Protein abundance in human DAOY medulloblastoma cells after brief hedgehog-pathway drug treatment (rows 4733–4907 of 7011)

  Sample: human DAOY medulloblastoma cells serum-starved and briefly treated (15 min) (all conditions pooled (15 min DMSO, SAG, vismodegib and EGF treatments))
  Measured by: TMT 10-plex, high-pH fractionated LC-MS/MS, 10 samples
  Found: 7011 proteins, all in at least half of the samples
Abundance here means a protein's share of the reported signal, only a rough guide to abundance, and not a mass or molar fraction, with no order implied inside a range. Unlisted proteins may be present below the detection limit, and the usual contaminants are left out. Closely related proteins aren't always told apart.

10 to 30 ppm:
ATP-binding cassette sub-family C member 4 (ABCC4); Lysophosphatidylserine lipase ABHD12 (ABHD12); Short-chain specific acyl-CoA dehydrogenase, mitochondrial (ACADS); A-kinase anchor protein 13 (AKAP13); Mitochondrial 10-formyltetrahydrofolate dehydrogenase (ALDH1L2); DNA dC->dU-editing enzyme APOBEC-3F (APOBEC3F); Arginase-2, mitochondrial (ARG2); BPTF-associated chromatin complex component 1 (BACC1); Bridging integrator 3 (BIN3); Biogenesis of lysosome-related organelles complex 1 subunit 1 (BLOC1S1); Biogenesis of lysosome-related organelles complex 1 subunit 5 (BLOC1S5); Bridge-like lipid transfer protein family member 3A (BLTP3A); UPF0561 protein C2orf68 (C2orf68); UPF0489 protein C5orf22 (C5orf22); Uncharacterized protein C9orf40 (C9orf40); Calcium-binding and coiled-coil domain-containing protein 1 (CALCOCO1); 3-oxoacyl-[acyl-carrier-protein] reductase (CBR4); Ubiquitin-conjugating enzyme E2 R1 (CDC34); CDKN2A-interacting protein (CDKN2AIP); Cyclin-dependent kinase 4 inhibitor C (CDKN2C); Centromere protein H (CENPH); Chromosome transmission fidelity protein 18 homolog (CHTF18); Claudin domain-containing protein 1 (CLDND1); COX assembly mitochondrial protein 2 homolog (CMC2); CKLF-like MARVEL transmembrane domain-containing protein 4 (CMTM4); Collagen alpha-1(XVIII) chain (COL18A1); Cytochrome c oxidase assembly protein COX14 (COX14); Protein cereblon (CRBN); Cyclic AMP-responsive element-binding protein 5 (CREB5); Beta/gamma crystallin domain-containing protein 1 (CRYBG1).
Copper homeostasis protein cutC homolog (CUTC); DDB1- and CUL4-associated factor 6 (DCAF6); Differentially expressed in FDCP 6 homolog (DEF6); Probable ATP-dependent RNA helicase DHX35 (DHX35); Dedicator of cytokinesis protein 4 (DOCK4); EGF-containing fibulin-like extracellular matrix protein 1 (EFEMP1); Protein EFR3 homolog A (EFR3A); Very long chain fatty acid elongase 5 (ELOVL5); Endosome-associated-trafficking regulator 1 (ENTR1); Splicing factor ESS-2 homolog (ESS2); Exosome complex component RRP46 (EXOSC5); Serine protease FAM111B (FAM111B); Protein FAM133B (FAM133B); Soluble lamin-associated protein of 75 kDa (FAM169A); Protein FAM185A (FAM185A); Fidgetin-like protein 1 (FIGNL1); 40S small subunit processome assembly factor 1 (FSAF1); Frataxin, mitochondrial (FXN); Frizzled-7 (FZD7); Guanine nucleotide-binding protein G(i) subunit alpha-1 (GNAI1); Glycerol-3-phosphate acyltransferase 4 (GPAT4); Protein GPR107 (GPR107); Glycogen synthase kinase-3 alpha (GSK3A); Hydroxyacylglutathione hydrolase, mitochondrial (HAGH); Methyltransferase HEMK2 (HEMK2); Adenosine 5'-monophosphoramidase HINT3 (HINT3); Holliday junction recognition protein (HJURP); HLA class I histocompatibility antigen, C alpha chain (HLA-C); Protein Hook homolog 1 (HOOK1); Protein Hook homolog 2 (HOOK2).
Iron-sulfur cluster assembly factor IBA57, mitochondrial (IBA57); Integrator complex subunit 10 (INTS10); Integrator complex subunit 2 (INTS2); Importin-11 (IPO11); IQ motif and SEC7 domain-containing protein 1 (IQSEC1); Junction-mediating and -regulatory protein (JMY); Transcription factor JunB (JUNB); Katanin p60 ATPase-containing subunit A1 (KATNA1); Lysine-specific histone demethylase 2 (KDM1B); Protein lin-7 homolog A (LIN7A); Ligand-dependent nuclear receptor-interacting factor 1 (LRIF1); Leucine-rich repeat and WD repeat-containing protein 1 (LRWD1); Leucine zipper putative tumor suppressor 2 (LZTS2); Mannosyl-oligosaccharide 1,2-alpha-mannosidase IB (MAN1A2); Mitogen-activated protein kinase kinase kinase kinase 3 (MAP4K3); Target of rapamycin complex 2 subunit MAPKAP1 (MAPKAP1); Microtubule-associated protein tau (MAPT); Multiple C2 and transmembrane domain-containing protein 2 (MCTP2); Calcium uniporter protein, mitochondrial (MCU); 12S rRNA N(4)-cytidine methyltransferase METTL15 (METTL15); rRNA N(6)-adenosine-methyltransferase METTL5 (METTL5); GATOR2 complex protein MIOS (MIOS); Target of rapamycin complex subunit LST8 (MLST8); Large ribosomal subunit protein bL34m (MRPL34); Methionine-R-sulfoxide reductase B2, mitochondrial (MSRB2); Metastasis-associated protein MTA3 (MTA3); Phosphatidylinositol-3,5-bisphosphate 3-phosphatase MTMR6 (MTMR6); 5-taurinomethyluridine-[tRNA] synthase subunit MTO1, mitochondrial (MTO1); Unconventional myosin-XIX (MYO19); E3 ubiquitin-protein ligase NEDD4 (NEDD4).
BOS complex subunit NOMO1 (NOMO1); Carboxyl-terminal PDZ ligand of neuronal nitric oxide synthase protein (NOS1AP); Neuropilin-1 (NRP1); Kinetochore-associated protein NSL1 homolog (NSL1); Numb-like protein (NUMBL); Polyadenylate-binding protein 4-like (PABPC4L); Polyadenylate-binding protein-interacting protein 1 (PAIP1); Partitioning defective 3 homolog (PARD3); PRKC apoptosis WT1 regulator protein (PAWR); mRNA (2'-O-methyladenosine-N(6)-)-methyltransferase (PCIF1); Programmed cell death protein 2 (PDCD2); Lysine-specific demethylase PHF2 (PHF2); Membrane-associated phosphatidylinositol transfer protein 1 (PITPNM1); Pleckstrin homology domain-containing family A member 7 (PLEKHA7); Pleckstrin homology domain-containing family M member 2 (PLEKHM2); Paraneoplastic antigen Ma2 (PNMA2); DNA polymerase delta subunit 2 (POLD2); DNA polymerase epsilon subunit 2 (POLE2); Ribonuclease P protein subunit p20 (POP7); Serine/threonine-protein phosphatase 4 regulatory subunit 1 (PPP4R1); Protein arginine N-methyltransferase 6 (PRMT6); Phosphoribosyltransferase domain-containing protein 1 (PRTFDC1); Prostamide/prostaglandin F synthase (PRXL2B); Pentatricopeptide repeat-containing protein 1, mitochondrial (PTCD1); Pentatricopeptide repeat-containing protein 2, mitochondrial (PTCD2); Phosphatidylinositol 3,4,5-trisphosphate 3-phosphatase and dual-specificity protein phosphatase PTEN (PTEN); PWWP domain-containing DNA repair factor 3A (PWWP3A); Ras-related protein Rab-39B (RAB39B); Ras-related protein Rab-6B (RAB6B); RAD51-associated protein 1 (RAD51AP1).
Ral GTPase-activating protein subunit alpha-2 (RALGAPA2); Ras GTPase-activating protein 2 (RASA2); Ras GTPase-activating protein 3 (RASA3); RasGAP-activating-like protein 1 (RASAL1); Regulator of G-protein signaling 17 (RGS17); Rho-related GTP-binding protein RhoB (RHOB); RILP-like protein 1 (RILPL1); Regulator of microtubule dynamics protein 1 (RMDN1); Regulator of microtubule dynamics protein 2 (RMDN2); 2-5A-dependent ribonuclease (RNASEL); RWD domain-containing protein 1 (RWDD1); Small COPII coat GTPase SAR1B (SAR1B); Protein salvador homolog 1 (SAV1); SAYSvFN domain-containing protein 1 (SAYSD1); Selenoprotein H (SELENOH); Sentrin-specific protease 1 (SENP1); Secreted frizzled-related protein 1 (SFRP1); Sphingosine-1-phosphate phosphatase 1 (SGPP1); N-sulphoglucosamine sulphohydrolase (SGSH); Sedoheptulokinase (SHPK); Mitochondrial ornithine transporter 1 (SLC25A15); Proton-coupled zinc antiporter SLC30A1 (SLC30A1); Solute carrier family 35 member E1 (SLC35E1); Nonsense-mediated mRNA decay factor SMG8 (SMG8); Vinexin (SORBS3); Transcription factor Sp3 (SP3); Sushi repeat-containing protein SRPX (SRPX); Extracellular sulfatase Sulf-1 (SULF1); Transcription factor SPT20 homolog (SUPT20H); Transcription initiation protein SPT3 homolog (SUPT3H).
TGF-beta receptor type-1 (TGFBR1); 52 kDa repressor of the inhibitor of the protein kinase (THAP12); tRNA (guanine(6)-N(2))-methyltransferase THUMP3 (THUMPD3); Protein timeless homolog (TIMELESS); DNA topoisomerase 3-alpha (TOP3A); TNF receptor-associated factor 3 (TRAF3); Trafficking protein particle complex subunit 10 (TRAPPC10); Trafficking protein particle complex subunit 13 (TRAPPC13); Tripartite motif-containing protein 16 (TRIM16); Transient receptor potential cation channel subfamily M member 7 (TRPM7); Zinc finger transcription factor Trps1 (TRPS1); Pre-rRNA-processing protein TSR2 homolog (TSR2); Transcription termination factor 1 (TTF1); Protein tweety homolog 3 (TTYH3); Ubiquinol-cytochrome c reductase complex assembly factor 1 (UQCC1); Vacuolar ATPase assembly protein VMA22 (VMA22); WW domain-containing adapter protein with coiled-coil (WAC); WASH complex subunit 2C (WASHC2C); Methylosome protein WDR77 (WDR77); Palmitoyltransferase ZDHHC17 (ZDHHC17); Palmitoyltransferase ZDHHC5 (ZDHHC5); Zinc finger FYVE domain-containing protein 21 (ZFYVE21); Zinc finger protein 629 (ZNF629); Zinc finger protein 687 (ZNF687); NFX1-type zinc finger-containing protein 1 (ZNFX1).